**Serum metabolites of mice mono-colonized with Bacteroides thetaiotaomicron**

Germ-free adult male Swiss Webster mice were colonized with a single human gut bacterium, Bacteroides thetaiotaomicron, and serum was collected four weeks later. B. thetaiotaomicron is a common polysaccharide-degrading gut commensal. Metabolites were measured by reversed-phase LC-MS in negative ion mode against a library of authentic standards.

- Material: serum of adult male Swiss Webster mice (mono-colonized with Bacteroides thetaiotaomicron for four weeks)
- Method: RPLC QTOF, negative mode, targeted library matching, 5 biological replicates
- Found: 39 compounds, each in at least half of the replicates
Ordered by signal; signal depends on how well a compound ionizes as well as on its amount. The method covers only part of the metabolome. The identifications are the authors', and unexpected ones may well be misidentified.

Linoleic acid; Palmitic acid; Lactic acid; Leucine or Norleucine; Tryptophan; Malic acid; Methylmalonic acid or Succinic acid; Citric acid or Isocitric acid; Taurocholic acid; Sebacic acid; Hexose; Pentadecanoic acid; 2,6-Dihydroxybenzoic acid; Fumaric acid or Maleic acid; Indolelactic acid; Diacetyl; Methionine; Pantothenic acid; 3-Hydroxyisovaleric acid; 4-Ethyloctanoic acid; Uric acid; Aconitic acid; Tauroursodeoxycholic acid; Hydroxyglutaric acid or Citramalic acid; 2-Hydroxybutyric acid or 3-Hydroxybutyric acid or 3-Hydroxyisobutyric acid; 4-Pyridoxic acid; Hexanoylglycine; N-Formylmethionine; N-Acetylmethionine; N-Butyrylglycine.
N-Acetyltryptophan; 2-Hydroxy-3-methylpentanoic acid or 2-Hydroxy-4-methylpentanoic acid; 6-Phosphogluconic acid; Glutamic acid; Glycerol 2-phosphate; Gluconic acid; Catechol; Kynurenic acid; Ribose 5-phosphate.

Linoleic and palmitic acid dominate, followed by lactate, leucine and tryptophan. Several citric acid cycle intermediates are also present: malate, citrate or isocitrate, and features that may be succinate (or methylmalonate) and fumarate (or maleate).